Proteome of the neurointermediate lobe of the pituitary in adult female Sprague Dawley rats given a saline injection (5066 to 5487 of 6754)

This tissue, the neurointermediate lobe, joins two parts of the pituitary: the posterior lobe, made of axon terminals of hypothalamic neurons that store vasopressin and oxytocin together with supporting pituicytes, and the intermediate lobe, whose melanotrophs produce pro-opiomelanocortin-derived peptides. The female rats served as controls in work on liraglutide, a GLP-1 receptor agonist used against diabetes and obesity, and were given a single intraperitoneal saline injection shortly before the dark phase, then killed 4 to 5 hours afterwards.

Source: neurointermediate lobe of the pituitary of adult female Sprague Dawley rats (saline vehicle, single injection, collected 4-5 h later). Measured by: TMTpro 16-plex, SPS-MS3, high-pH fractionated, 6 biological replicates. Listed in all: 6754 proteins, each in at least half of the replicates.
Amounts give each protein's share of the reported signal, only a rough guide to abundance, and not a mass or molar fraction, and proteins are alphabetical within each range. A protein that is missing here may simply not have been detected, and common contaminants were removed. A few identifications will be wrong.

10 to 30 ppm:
A0A8I5ZSU7 (Uncharacterized protein)
A0A8I6A3F1 (Uncharacterized protein)
A0A8I6A9G4 (Uncharacterized protein)
A0A8I6GF53 (Uncharacterized protein)
AABR07058124.2 (Ig-like domain-containing protein) [F1LYQ4]
Abhd1 (Protein ABHD1) [Q5RK23]
Abi2 (Abl-interactor 2) [A0A8I5ZVR4]
Abl1 (Tyrosine-protein kinase) [E9PT20]
AC109542.1 (DNA-directed RNA polymerases I, II, and III subunit RPABC5) [M0RBH0]
Acot8 (Acyl-coenzyme A thioesterase 8) [Q8VHK0]
Acss1 (Acetyl-coenzyme A synthetase) [D3ZZN3]
Adcy5 (Adenylate cyclase type 5) [Q04400]
Ago3 (Protein argonaute-3) [F1LUS2]
Agpat5 (1-acylglycerol-3-phosphate O-acyltransferase 5) [G3V965]
Ahsa2 (Activator of HSP90 ATPase homolog 2) [A0A8I6ACS3]
Ankrd17 (Ankyrin repeat domain 17) [A0A8I6AAR9]
Ankrd54 (Ankyrin repeat domain-containing protein 54) [A0A8I6A3E9]
Ano8 (Anoctamin 8) [A0A8I6AIH0]
Aox1 (Aldehyde oxidase 1) [Q9Z0U5]
Ap1ar (Adaptor-related protein complex 1-associated regulatory protein) [A0A8I6A5I3]
Apbb1ip (Amyloid beta precursor protein-binding family B member 1-interacting protein) [D3ZDZ1]
Apom (Apolipoprotein M) [P14630]
Aqp1 (Aquaporin-1) [P29975]
Arhgap6 (Rho GTPase-activating protein 6) [D4A5T6]
Arhgef6 (Rho guanine nucleotide exchange factor 6) [A0A8I5ZX43]
Arl15 (ADP-ribosylation factor-like GTPase 15) [A0A8I5ZSX7]
Art3 (ADP-ribosyltransferase 3) [A0A8I6A9H4]
Asb1 (Ankyrin repeat and SOCS box-containing 1) [A0A8I6AUV4]
Asb6 (Ankyrin repeat and SOCS box-containing 6) [A0A8I6ANG1]
Ascc2 (Activating signal cointegrator 1 complex subunit 2) [D3ZPJ9]
Aspa (Aspartoacylase) [Q9R1T5]
Aspn (Asporin) [Q5XIH1]
Atp5f1d (ATP synthase F1 subunit delta) [G3V7Y3]
Atp6v0c (V-type proton ATPase 16 kDa proteolipid subunit c) [P63081]
Atp9b (Phospholipid-transporting ATPase) [A0A0G2K3M6]
Atpaf1 (ATP synthase mitochondrial F1 complex assembly factor 1) [D3ZY50]
B3galnt1 (UDP-GalNAc:beta-1,3-N-acetylgalactosaminyltransferase 1) [Q6AY39]
Babam2 (BRISC and BRCA1-A complex member 2) [Q6P7Q1]
Bckdk (Branched-chain alpha-ketoacid dehydrogenase kinase) [Q00972]
Bcl7b (BAF chromatin-remodeling complex subunit BCL7B) [B1H245]
Bcs1l (Mitochondrial chaperone BCS1) [Q5XIM0]
Bola3 (BolA family member 3) [D3ZT98]
Cacna1a (Voltage-dependent P/Q-type calcium channel subunit alpha-1A) [A0A8I5ZPG4]
Cacnb2 (Voltage-dependent L-type calcium channel subunit beta-2) [D3ZWK0]
Caly (Neuron-specific vesicular protein calcyon) [P58821]
Ccdc181 (Coiled-coil domain-containing protein 181) [Q6AYN9]
Ccdc86 (Coiled-coil domain-containing protein 86) [Q5XIB5]
Ccnyl1 (Cyclin Y-like 1) [F1M4U0]
Cd2bp2 (CD2 antigen (Cytoplasmic tail) binding protein 2 (Predicted), isoform CRA_a) [B4F786]
Cdc42bpg (Non-specific serine/threonine protein kinase) [D3Z837]
Cdh6 (Cadherin-6) [F1LQP8]
Cdk6 (Cyclin-dependent kinase 6) [F1MA87]
Chchd10 (Coiled-coil-helix-coiled-coil-helix domain-containing 10) [Q63ZY8]
Chchd4 (Mitochondrial intermembrane space import and assembly protein 40) [A0A8I6AU06]
Chmp6 (Charged multivesicular body protein 6) [A0A8I6AQ75]
Chn2 (Chimaerin) [A0A0G2JXD5]
Cib1 (Calcium and integrin-binding protein 1) [A0A8I6A2I0]
Cldn10 (Claudin) [G3V7A9]
Cldn3 (Claudin-3) [Q63400]
Clic2 (Chloride intracellular channel protein 2) [Q5M883]
Clns1a (Methylosome subunit pICln) [Q6P9X1]
Cmc2 (COX assembly mitochondrial protein) [D4A471]
Coa6 (Cytochrome c oxidase assembly factor 6) [A0A8I5ZL79]
Coa7 (Cytochrome c oxidase assembly factor 7) [D4AC65]
Cobl (Protein cordon-bleu) [A0A8I6ASN2]
Col4a2 (Collagen type IV alpha 2 chain) [A0A8I6AHV3]
Commd10 (COMM domain-containing 10) [A0A8I6GDB4]
Cox7b (Cytochrome c oxidase subunit 7B, mitochondrial) [P80431]
Cpb2 (Carboxypeptidase B2) [Q9EQV9]
Cpeb3 (Cytoplasmic polyadenylation element-binding protein 3) [A0A8I5Y6H1]
Cpne2 (Copine 2) [A0A0G2K0K1]
Cpne5 (Copine 5) [A0A8I6AER2]
Cpox (Oxygen-dependent coproporphyrinogen-III oxidase, mitochondrial) [Q3B7D0]
Crnkl1 (Crooked neck-like protein 1) [P63155]
Cry1 (Cryptochrome-1) [Q32Q86]
Crybg1 (Crystallin beta-gamma domain-containing 1) [D3ZD79]
Ctc1 (CST complex subunit CTC1) [D4A261]
Ctdp1 (Protein-serine/threonine phosphatase) [A0A0G2K0J7]
Ctnnbip1 (Catenin, beta-interacting protein 1) [A0A8I5Y0T5]
Cul7 (Cullin-7) [A0A0G2K959]
Cuta (Protein CutA) [Q6MGD0]
Cwc22 (CWC22 spliceosome-associated protein homolog) [A0A8I6GJW5]
Cxcl12 (Stromal cell-derived factor 1) [Q80YV8]
Cyb5d2 (Neuferricin) [Q6AY62]
Cyld (Ubiquitin carboxyl-terminal hydrolase CYLD) [F1LPJ6]
Cyp2d4 (Cytochrome P450 2D4) [Q64680]
Dad1 (Dolichyl-diphosphooligosaccharide--protein glycosyltransferase subunit DAD1) [P61805]
Dap3 (Death-associated protein 3) [A0A8I6GLX9]
Ddx19b (DEAD-box helicase 19B) [A0A8I6GAE6]
Decr2 (Peroxisomal 2,4-dienoyl-CoA reductase [(3E)-enoyl-CoA-producing]) [Q9Z2M4]
Degs1 (Sphingolipid delta(4)-desaturase DES1) [Q5XIF5]
Derl2 (Derlin 2) [A0A8I6GIB4]
Dgat1 (Diacylglycerol O-acyltransferase 1) [A0A8I6AI97]
Dgke (Diacylglycerol kinase) [A0A096UWG9]
Dhcr7 (7-dehydrocholesterol reductase) [Q9Z2Z8]
Dhx16 (RNA helicase) [Q6MG13]
Dhx40 (Probable ATP-dependent RNA helicase DHX40) [Q5XI69]
Dlk1 (Protein delta homolog 1) [O70534]
Dnajb12 (DnaJ heat shock protein family (Hsp40) member B12) [F7F4L4]
Dnttip1 (Deoxynucleotidyltransferase terminal-interacting protein 1) [F7EMW3]
Dock3 (Dedicator of cyto-kinesis 3) [A0A8I6GLI7]
Dpcd (Protein DPCD) [Q6AYM4]
Dph6 (Diphthine--ammonia ligase) [A0A8I6ASR8]
Dpy30 (Protein dpy-30 homolog) [Q8K3E7]
Dtymk (Deoxythymidylate kinase) [A0A8I6AFQ3]
Dvl1 (Segment polarity protein dishevelled homolog DVL-1) [Q9WVB9]
Dvl2 (Dishevelled segment polarity protein 2) [D3ZB71]
E2f4 (E2F transcription factor 4) [D4A9V4]
Edc3 (Enhancer of mRNA-decapping protein 3) [F1M7Z1]
Edil3 (EGF-like repeats and discoidin domains 3) [A0A8I6GKH0]
Efemp1 (EGF-containing fibulin-like extracellular matrix protein 1) [A0A8I6A1M7]
Efhd1 (EF-hand domain family, member D1) [A0A8I6ASV0]
Eif2d (Eukaryotic translation initiation factor 2D) [Q5PPG7]
Elmo3 (Engulfment and cell motility protein 3) [Q499U2]
Elmsan1 (Mitotic deacetylase-associated SANT domain protein) [D4ACA6]
Eloa (Elongin-A) [F7FK45]
Eno1-ps20 (phosphopyruvate hydratase) [A0A8I5YC61]
ENSRNOG00000063707 (Ig-like domain-containing protein) [A0A8I5Y662]
ENSRNOG00000066862 (C3H1-type domain-containing protein) [A0A8I6AMN4]
ENSRNOG00000069138 (Coiled-coil domain-containing protein 72) [A0A8I5ZV41]
Epha4 (Receptor protein-tyrosine kinase) [D3ZZK3]
Eps8 (Epidermal growth factor receptor kinase substrate 8) [F1M3L7]
Espn (Espin) [F1LQ34]
Exosc1 (Exosome component 1) [M0RDC9]
Exosc4 (Exosome component 4) [D4A4Y0]
Exosc5 (Exosome component 5) [A0A8I6GL66]
F13b (Coagulation factor XIII B chain) [B1H260]
F1LYF1 (Ig-like domain-containing protein)
Fam151b (Fam151b protein) [B2RZ92]
Fam174b (Family with sequence similarity 174, member B) [A0A096MJT8]
Fars2 (Phenylalanine--tRNA ligase, mitochondrial) [A0A8I6AGZ1]
Fbxl20 (F-box/LRR-repeat protein 20) [A0A8I6AIN4]
Fbxo41 (F-box protein 41) [A0A0G2K9A9]
Fcgrt (IgG receptor FcRn large subunit p51) [P13599]
Focad (Focadhesin) [A0A8I6AQM8]
Fut8 (Alpha-(1,6)-fucosyltransferase) [Q6EV76]
Gabarapl1 (Gamma-aminobutyric acid receptor-associated protein-like 1) [Q0VGK0]
Gad1 (Glutamate decarboxylase 1) [P18088]
Gch1 (GTP cyclohydrolase 1) [P22288]
Gdap2 (Ganglioside-induced differentiation-associated-protein 2) [Q66H63]
Gdpd5 (Glycerophosphodiester phosphodiesterase domain-containing 5) [A0A8I6GK08]
Gdpgp1 (GDP-D-glucose phosphorylase 1) [A0A8I5Y6P3]
Ggt5 (Glutathione hydrolase 5 proenzyme) [Q9QWE9]
Gimap4 (GTPase IMAP family member 4) [Q8K3K9]
Glb1l (Galactosidase, beta 1-like) [B1WBS6]
Glcci1 (Glucocorticoid-induced 1) [A0A8I6ACU6]
Golga1 (Golgin A1) [A0A8I6A6W0]
Golga7 (Golgin subfamily A member 7) [Q6AYQ1]
Gon7 (GON7 subunit of KEOPS complex) [A0A8I5ZXB8]
Gpkow (G patch domain and KOW motifs) [G3V8Z3]
Grik1 (Glutamate receptor) [A0A0G2K830]
Grip2 (Glutamate receptor-interacting protein 2) [A0A0H2UHH8]
Gse1 (Gse1 coiled-coil protein) [A0A8I6A4U2]
Heatr6 (HEAT repeat-containing protein 6) [A1EC95]
Hecw2 (HECT-type E3 ubiquitin transferase) [D4ADD3]
Hexim1 (Protein HEXIM1) [Q5M9G1]
Hk2 (Hexokinase-2) [A0A8I6GIL6]
Hmgcll1 (3-hydroxy-3-methylglutaryl-CoA lyase, cytoplasmic) [A0A8I6AGX3]
Hscb (HscB mitochondrial iron-sulfur cluster co-chaperone) [D3ZME7]
Hsd17b8 ((3R)-3-hydroxyacyl-CoA dehydrogenase) [Q6MGB5]
Iba57 (Iron-sulfur cluster assembly factor IBA57) [D4ADG2]
Ids (Iduronate 2-sulfatase) [F1LLW8]
Ift43 (Intraflagellar transport 43) [D3ZY35]
Ift52 (Intraflagellar transport 52) [A0A0G2K177]
Igfbp3 (Insulin-like growth factor-binding protein 3) [P15473]
Ikbkg (NF-kappa-B essential modulator) [Q6TMG5]
Ints8 (Integrator complex subunit 8) [A0A0G2K0V1]
Iqsec3 (IQ motif and SEC7 domain-containing protein 3) [F1LPA3]
Islr (Immunoglobulin superfamily-containing leucine-rich repeat) [B1H232]
Itch (Itchy E3 ubiquitin protein ligase) [A0A8I6AVL7]
Kbtbd2 (Kelch repeat and BTB (POZ) domain containing 2 (Predicted), isoform CRA_a) [D3ZVS6]
Kcnh2 (Voltage-gated inwardly rectifying potassium channel KCNH2) [O08962]
Kcnip4 (Kv channel-interacting protein 4) [A0A8I6A325]
Kif1c (Kinesin-like protein KIF1C) [F1M9C8]
Kif21b (Kinesin-like protein KIF21B) [A0A8I6G960]
Kpna1 (Importin subunit alpha-5) [P83953]
Lancl3 (LanC lantibiotic synthetase component C-like 3 (bacterial)) [D3ZG98]
Limd2 (LIM domain-containing protein 2) [A0A8I6AE12]
Limk1 (LIM domain kinase 1) [A0A8I6GL45]
Lmf2 (Lipase maturation factor 2) [A1L1J9]
LOC100361008 (Cytochrome c oxidase subunit 5A, mitochondrial-like) [A0A8I6A0L0]
LOC100362751 (60S acidic ribosomal protein P2) [D3ZN03]
LOC103690020 (Platelet glycoprotein 4) [F7F5B5]
LOC103692210 (40S ribosomal protein S12 pseudogene) [A0A8I6G807]
LOC103694176 (60 kDa heat shock protein, mitochondrial pseudogene) [A0A8I6ACT0]
Loxl1 (Lysyl oxidase homolog) [Q5FWS5]
Lpgat1 (Lysophosphatidylglycerol acyltransferase 1) [A0A8I6G2Q6]
Lrrc45 (Leucine-rich repeat-containing 45) [A0A0G2K878]
Map2k5 (Dual specificity mitogen-activated protein kinase kinase 5) [Q62862]
Map2k7 (Dual-specificity mitogen-activated protein kinase kinase 7) [D3XAM6]
Mast4 (Non-specific serine/threonine protein kinase) [F1M4F3]
Mea1 (Male-enhanced antigen 1) [A0A0G2JV28]
Megf9 (EGF-like-domain, multiple 5 (Predicted)) [D4A3L3]
Men1 (Menin) [Q9WVR8]
Mest (Mesoderm-specific transcript homolog protein) [Q6P5P5]
Mettl1 (Methyltransferase-like 1) [A0A8I6AXQ2]
Mettl16 (Methyltransferase-like 16) [A0A8I5ZQX2]
Mfap4 (Microfibril-associated protein 4) [G3V6A9]
Mfng (MFNG O-fucosylpeptide 3-beta-N-acetylglucosaminyltransferase) [G3V725]
Mib1 (RING-type E3 ubiquitin transferase) [D3ZUV2]
Mif4gd (MIF4G domain-containing protein) [Q6AXU7]
Mindy2 (Ubiquitin carboxyl-terminal hydrolase) [D3ZWA1]
Mlkl (Mixed lineage kinase domain-like pseudokinase) [A0A8I5ZV82]
Mocs2 (Molybdopterin synthase catalytic subunit) [Q6AY59]
Morf4l2 (Mortality factor 4-like protein 2) [Q6QI89]
Mpv17 (Protein Mpv17) [F1LNG8]
Mpz (Myelin protein P0) [P06907]
Mrpl4 (Mitochondrial ribosomal protein L4) [D4A131]
Mrps15 (Small ribosomal subunit protein uS15m) [Q5XI37]
Mrps2 (Mitochondrial ribosomal protein S2) [D3ZY44]
Mrps34 (Mitochondrial ribosomal protein S34) [D4ABM5]
Mrps35 (Mitochondrial ribosomal protein S35) [D4A9Z6]
Mrps36 (Mitochondrial ribosomal protein S36) [A0A8I6GIV1]
Mt-nd2 (NADH-ubiquinone oxidoreductase chain 2) [P11662]
Mta3 (Metastasis-associated 1 family, member 3) [A0A0G2JTK6]
Mtmr10 (Myotubularin-related protein 10) [A0A8I6B2M4]
Mtss1 (MTSS I-BAR domain-containing 1) [D3ZYM5]
Mvb12b (Multivesicular body subunit 12B) [D4A732]
Myd88 (Myeloid differentiation primary response protein MyD88) [Q6Y1S1]
Naglu (N-acetyl-alpha-glucosaminidase) [D3ZZL3]
Nanp (N-acylneuraminate-9-phosphatase) [Q5M969]
Nars2 (Asparaginyl-tRNA synthetase 2, mitochondrial) [A0A8I6A485]
Nckap1l (NCK-associated protein 1-like) [A0A0G2JUF9]
Ndst1 (Bifunctional heparan sulfate N-deacetylase/N-sulfotransferase 1) [Q02353]
Ndufa10l1 (NADH dehydrogenase [ubiquinone] 1 alpha subcomplex subunit 10, mitochondrial) [A0A1W2Q6F8]
Ndufa13-ps1 (NADH dehydrogenase [ubiquinone] 1 alpha subcomplex subunit 13) [F1LZC5]
Ndufa3 (NADH dehydrogenase [ubiquinone] 1 alpha subcomplex subunit 3) [A0A0G2KAA3]
Ndufaf3 (NADH dehydrogenase [ubiquinone] 1 alpha subcomplex assembly factor 3) [O08776]
Nectin2 (Nectin cell adhesion molecule 2) [A0A8I6A2S9]
Nfix (Nuclear factor I X) [A0A8I6AV91]
Noc2l (Nucleolar complex protein 2 homolog) [E9PTF3]
Nol6 (Nucleolar protein 6) [A0A096MKG2]
Nol9 (Nucleolar protein 9) [G3V7B0]
Npff (Pro-FMRFamide-related neuropeptide FF) [Q9WVA9]
Nsg1 (Neuronal vesicle trafficking-associated protein 1) [P02683]
Nudt14 (Nudix (Nucleoside diphosphate linked moiety X)-type motif 14 (Predicted)) [D4A1D4]
Nudt16 (Nudix (Nucleoside diphosphate linked moiety X)-type motif 16 (Predicted), isoform CRA_a) [G3V7P6]
Nudt16l1 (Nudix hydrolase 16-like 1) [A0A8I6A320]
Ormdl2 (ORM1-like protein) [D4A2I4]
Osbpl10 (Oxysterol-binding protein) [F1LWM8]
Otud7b (OTU deubiquitinase 7B) [A0A0G2K5N0]
P2rx4 (P2X purinoceptor 4) [A0A8I5ZYY2]
Pacsin3 (Protein kinase C and casein kinase substrate in neurons 3) [A0A0G2JXX4]
Patl1 (Protein PAT1 homolog 1) [B5DF93]
Pax7 (Paired box 7) [D3ZRA8]
Paxip1 (PAX-interacting protein 1) [D3ZSX6]
Pcbd1 (Pterin-4 alpha-carbinolamine dehydratase 1) [A0A8I6A6U5]
Pcdhgb7 (Protocadherin gamma subfamily A, 1) [Q5PQQ0]
Pcf11 (PCF11 cleavage and polyadenylation factor subunit) [D3ZY40]
Pctp (Phosphatidylcholine transfer protein) [P53809]
Pcyt1a (Choline-phosphate cytidylyltransferase A) [P19836]
Pde1a (Phosphodiesterase 1A) [A0A8I6A416]
Pdxk (Pyridoxal kinase) [O35331]
Pgpep1 (Pyroglutamyl-peptidase 1) [A0A8I6B2L0]
Phf14 (PHD finger protein 14) [A0A8I6ASF3]
Pigr (Polymeric immunoglobulin receptor) [A0A0G2K5U5]
Pisd (Phosphatidylserine decarboxylase proenzyme, mitochondrial) [A0A8I6GLT0]
Pkd2 (Polycystin 2, transient receptor potential cation channel) [D4A5F1]
Pla2g15 (Lysosomal phospholipase A and acyltransferase) [Q675A5]
Pld4 (Phospholipase D family, member 4) [G3V904]
Plekha5 (Pleckstrin homology domain-containing A5) [A0A8I5ZYP4]
Plekhf2 (Pleckstrin homology and FYVE domain-containing 2) [B1WBV4]
Plekhm3 (Pleckstrin homology domain-containing M3) [D4A959]
Plgrkt (Plasminogen receptor (KT)) [D4ACN8]
Plxdc2 (Plexin domain-containing 2) [F7EUH5]
Plxnd1 (Plexin D1) [D4AA77]
Pogz (Pogo transposable element with ZNF domain (Predicted), isoform CRA_a) [D3ZV33]
Ppan (Peter pan homolog) [Q5FVQ2]
Ppat (Amidophosphoribosyltransferase) [P35433]
Ppfia4 (Liprin-alpha-4) [A0A8I5ZQL8]
Ppif (Peptidyl-prolyl cis-trans isomerase F, mitochondrial) [P29117]
Ppil1 (Peptidyl-prolyl cis-trans isomerase) [Q4KLI4]
Ppp1r12c (Protein phosphatase 1 regulatory subunit) [A0A0G2K4R1]
Pqbp1 (Polyglutamine-binding protein 1) [Q6PCT5]
Praf2 (PRA1 family protein) [A0A0G2JTX2]
Prcc (Papillary renal cell carcinoma (Translocation-associated) (Predicted)) [B2RYA6]
Prdm1 (PR domain zinc finger protein 1) [D4A1S2]
Prkd1 (Serine/threonine-protein kinase D1) [A0A8I6A9E1]
Prorsd1 (PrdX deacylase domain-containing protein 1) [B2RZA5]
Prr12 (Proline-rich 12) [A0A0G2K5M6]
Ptbp2 (Polypyrimidine tract-binding protein 2) [Q66H20]
Ptcd2 (Pentatricopeptide repeat-containing protein 2, mitochondrial) [D4A9I4]
Ptpmt1 (Phosphatidylglycerophosphatase and protein-tyrosine phosphatase 1) [P0C089]
Pwwp4 (Similar to melanoma ubiquitous mutated protein) [A0A8I5ZV76]
Pxylp1 (2-phosphoxylose phosphatase 1) [A0A8I6AKD7]
Pycr1 (Pyrroline-5-carboxylate reductase 1) [A0A8I6GJW9]
Q642A4 (UPF0598 protein C8orf82 homolog)
Q6AXM9 (RNA ligase 1)
Q6AY72 (UPF0449 protein C19orf25 homolog)
Qtrt1 (Queuine tRNA-ribosyltransferase catalytic subunit 1) [Q4QR99]
Qtrt2 (Queuine tRNA-ribosyltransferase accessory subunit 2) [A0A1W2Q6P4]
Rab26 (Ras-related protein Rab-26) [P51156]
Rabl2 (RAB, member of RAS oncogene family-like 2) [A0A0G2QC52]
Ralbp1 (RCG55460, isoform CRA_a) [Q5FVT1]
Rasgrf2 (Ras-specific guanine nucleotide-releasing factor 2) [A0A8I6AL55]
Rbm3 (RNA binding motif protein 3, isoform CRA_a) [G3V6P6]
Rcan3 (RCAN family member 3) [A0A8I6AB36]
Rcsd1 (RCSD domain-containing 1) [F1M4V3]
Reep1 (Receptor accessory protein 1) [A0A8I6AD43]
RGD1308601 (Arkadia (RNF111) N-terminal like PKA signaling regulator 2N) [A0A8I6GF24]
Rgs10 (Regulator of G-protein-signaling 10) [A0A8I6A7A9]
Rgs19 (Regulator of G-protein signaling 19) [O70521]
Rgs3 (Regulator of G-protein-signaling 3) [A0A0G2K1B5]
Rhd (Blood group Rh(D) polypeptide) [O88298]
Ripk1 (Receptor (TNFRSF)-interacting serine-threonine kinase 1 (Predicted)) [D3ZYL0]
Rmnd1 (Required for meiotic nuclear division 1 homolog) [E9PU34]
Rpap1 (RNA polymerase II-associated protein 1) [Q3T1I9]
Rps27a-ps6 (Ubiquitin-40S ribosomal protein S27a) [D4A0J6]
Rrs1 (Ribosome biogenesis regulatory protein homolog) [A1A5P2]
Rsrp1 (Arginine/serine-rich protein 1) [Q5U2S0]
RT1-Aw2 (Class I histocompatibility antigen, Non-RT1.A alpha-1 chain) [P15978]
RT1-Db1 (Rano class II histocompatibility antigen, D-1 beta chain) [P18211]
Rtp4 (Receptor (chemosensory) transporter protein 4) [D4A238]
S100a10 (Protein S100-A10) [P05943]
Samd14 (Sterile alpha motif domain-containing protein 14) [F1LN57]
Sap30bp (SAP30 binding protein (Predicted), isoform CRA_a) [B5DFL5]
Sash1 (SAM and SH3 domain-containing 1) [A0A8I6AVQ5]
Scaper (S-phase cyclin A-associated protein in the ER) [F1LRM0]
Sdk1 (Sidekick cell adhesion molecule 1) [A0A8I6A427]
Sec61a2 (SEC61 translocon subunit alpha 2) [A0A8I6AA70]
Sec61b (Protein transport protein Sec61 subunit beta) [B2RZD1]
Sema6d (Semaphorin 6D) [A0A8I6AKL1]
Sept10 (Septin) [A0A0H2UI27]
Serac1 (Serine active site-containing 1) [A0A8I6A2J2]
Serinc3 (Serine incorporator 3) [F7F7E4]
Sesn3 (Sestrin 3) [D4A469]
Sestd1 (SEC14 and spectrin domain-containing 1) [B5DFL9]
Sf3b4 (Splicing factor 3B subunit 4) [A0A8I5ZNJ0]
Sf3b6 (Splicing factor 3B, subunit 6) [M0R835]
Sfswap (Splicing factor, suppressor of white-apricot homolog) [A0A0G2JZ87]
Sgsm3 (RUN and TBC1 domain-containing protein 3) [F1LQU9]
Sh3bp5l (RCG34685, isoform CRA_b) [B2GUX8]
Sh3d19 (SH3 domain-containing 19) [A0A8I6A086]
Slc18a2 (Synaptic vesicular amine transporter) [Q01827]
Slc25a16 (Graves disease carrier protein) [A0A8I5Y1L7]
Slc27a3 (Solute carrier family 27 (Fatty acid transporter), member 3 (Predicted)) [D3ZJA9]
Slc30a5 (Solute carrier family 30 (Zinc transporter), member 5 (Predicted)) [D3ZY54]
Slc35b1 (Solute carrier family 35 member B1) [A0A0H2UHC9]
Slc43a3 (Solute carrier family 43, member 3) [A0A8I6G8S9]
Slc6a1 (Sodium- and chloride-dependent GABA transporter 1) [P23978]
Smap2 (Small ArfGAP2) [A0A8J8XM71]
Smg1 (SMG1, nonsense mediated mRNA decay-associated PI3K-related kinase) [A0A8I5ZMC8]
Snrpd1 (Small nuclear ribonucleoprotein Sm D1) [B2RZB7]
Snx13 (Sorting nexin 13) [D3ZCH3]
Sphk2 (RCG53912, isoform CRA_a) [Q6AYB2]
Srrm1 (Serine and arginine repetitive matrix 1) [A0A8I5ZV38]
Ssbp3 (Single-stranded DNA-binding protein 3) [Q9R050]
Ssh3 (Protein phosphatase Slingshot homolog 3) [F1LR78]
Ssr3 (Translocon-associated protein subunit gamma) [F1M7T6]
Sst (Somatostatin) [P60042]
St3gal6 (ST3 beta-galactoside alpha-2,3-sialyltransferase 6) [Q569D2]
St6galnac5 (Alpha-2,6-sialyltransferase ST6GalNAc V) [Q6ZXY9]
Stambpl1 (STAM-binding protein-like 1) [M0RA63]
Stau2 (Double-stranded RNA-binding protein Staufen homolog 2) [Q68SB1]
Suco (SUN domain-containing ossification factor) [A0A0G2K087]
Suds3 (SDS3 homolog, SIN3A corepressor complex component) [A0A8I6AIA9]
Sumo3 (Small ubiquitin-related modifier 3) [Q5XIF4]
Surf2 (Surfeit 2) [A0A8I5ZX02]
Svop (Synaptic vesicle 2-related protein) [A0A0G2JZX3]
Syt11 (Synaptotagmin-11) [A0A8I6APP2]
Szt2 (SZT2 subunit of KICSTOR complex) [D3ZUQ8]
Taf6 (Transcription initiation factor TFIID subunit 6) [Q63801]
Tapt1 (Transmembrane anterior posterior transformation 1) [A0A8I6A632]
Tax1bp3 (Tax1-binding protein 3) [A0A8I6AHG0]
Tbl3 (Transducin beta-like protein 3) [Q5U2W5]
Tecpr2 (Tectonin beta-propeller repeat-containing 2) [D4A6U4]
Ten1 (RCG35178, isoform CRA_a) [A0A0G2K213]
Tgfb2 (Transforming growth factor beta) [G3V6B1]
Thbs3 (Thrombospondin 3) [A0A0G2JZH3]
Tigar (RCG30218, isoform CRA_a) [A0A8I6AIY8]
Tmed1 (Transmembrane emp24 domain-containing protein 1) [Q5BK85]
Tmem115 (Transmembrane protein 115) [D3ZE59]
Tmem126a (Transmembrane protein 126A) [Q5HZA9]
Tmem130 (Transmembrane protein 130) [F1LMW0]
Tmem209 (Transmembrane protein 209) [A0A0G2K6U3]
Tmem214 (Transmembrane protein 214) [A1L1L2]
Tmem33 (Transmembrane protein 33) [Q9Z142]
Tmem38b (Trimeric intracellular cation channel type B) [Q68FV1]
Tmem63b (Transmembrane protein 63B) [D4A105]
Tnfrsf21 (Tumor necrosis factor receptor superfamily member 21) [D3ZF92]
Tomm40l (Mitochondrial import receptor subunit TOM40B) [A4F267]
Tomm5 (Translocase of outer mitochondrial membrane 5) [A0A1B0GWY3]
Trafd1 (TRAF-type zinc finger domain-containing protein 1) [A0A0G2K224]
Trmt6 (tRNA (adenine(58)-N(1))-methyltransferase non-catalytic subunit TRM6) [D3ZVK3]
Tsc22d3 (TSC22 domain family protein 3) [A0A8I5ZQF5]
Tspan31 (Tetraspanin-31) [Q5U1V9]
Tsr2 (TSR2, ribosome maturation factor) [A0A8I5ZLR7]
Ttc3 (E3 ubiquitin-protein ligase TTC3) [A0A8I6ABF8]
Ttc30b (Tetratricopeptide repeat protein 30) [A0A0H2UHX9]
Ttc9c (Tetratricopeptide repeat protein 9C) [Q6P5P3]
Tubb2b (Tubulin beta-2B chain) [Q3KRE8]
Tusc2 (Tumor suppressor 2, mitochondrial calcium regulator) [D3Z8Q5]
Tvp23b (Golgi apparatus membrane protein TVP23 homolog) [M0R766]
Twsg1 (Twisted gastrulation BMP-signaling modulator 1) [D4A9T2]
Txndc16 (Thioredoxin domain-containing 16) [D3ZQK4]
Txnip (Thioredoxin-interacting protein) [Q5M7W1]
Ube2b (Ubiquitin-conjugating enzyme E2 B) [P63149]
Ube2d3 (Ubiquitin-conjugating enzyme E2 D3) [A0A0G2K739]
Ube2h (Ubiquitin-conjugating enzyme E2H) [M0R4P9]
Ubl3 (Ubiquitin-like protein 3) [Q5BJT2]
Ugdh (UDP-glucose 6-dehydrogenase) [O70199]
Unc119b (Similar to Unc-119 protein homolog (Retinal protein 4) (RRG4) (Predicted), isoform CRA_a) [A0A0G2K351]
Usp11 (Ubiquitin carboxyl-terminal hydrolase 11) [Q5D006]
Usp13 (Ubiquitin carboxyl-terminal hydrolase) [D3ZDI9]
Uvrag (Similar to UV radiation resistance associated, isoform CRA_d) [D3ZKE1]
Vamp8 (Vesicle-associated membrane protein 8) [F1LNT8]
Virma (Vir-like m6A methyltransferase-associated) [D3ZKC9]
Vps37b (VPS37B subunit of ESCRT-I) [D3ZU64]
Vti1b (Vesicle transport through interaction with t-SNAREs homolog 1B) [P58200]
Vwa5b1 (Uncharacterized protein RGD1308559_predicted) [D3ZP60]
Wdr26 (WD repeat-containing protein 26) [F1LTR1]
Xylt1 (Xylosyltransferase 1) [A0A0G2K6K1]
Yipf5 (Protein YIPF5) [A0A8I5ZUJ6]
Yod1 (Ubiquitin thioesterase OTU1) [Q32Q05]
Ythdc2 (YTH domain-containing 2) [A0A8I5ZKH1]
Ythdf1 (YTH N(6)-methyladenosine RNA-binding protein 1) [A0A8I6AL56]
Zdhhc20 (Zinc finger DHHC-type palmitoyltransferase 20) [A0A8I6AR22]
Zfp521 (Zinc finger protein 521) [A0A0G2JT53]
Zfp62 (Zinc finger protein 62) [A0A8I6GD67]
Zfp92 (Zinc finger protein 92) [A0A8I5Y8V5]
Zhx2 (Zinc fingers and homeoboxes protein 2) [Q80VX4]
Znf830 (Zinc finger protein 830) [Q3MHS2]